Danio rerio si:ch211-212c13.8 (Si:ch211-212c13.8)

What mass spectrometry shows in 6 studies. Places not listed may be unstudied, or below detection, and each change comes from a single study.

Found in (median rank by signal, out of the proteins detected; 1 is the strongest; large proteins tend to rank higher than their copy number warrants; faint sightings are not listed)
eye — no. 280 of 2700 (1 study)
atrium — no. 490 of 5300 (1 study)
heart — no. 240 of 1200 (1 study)
larva — no. 720 of 6000 (1 study)
ventricle — no. 750 of 5000 (1 study)
larval trunk — no. 950 of 5700 (1 study)
heart ventricle — no. 300 of 440 (1 study)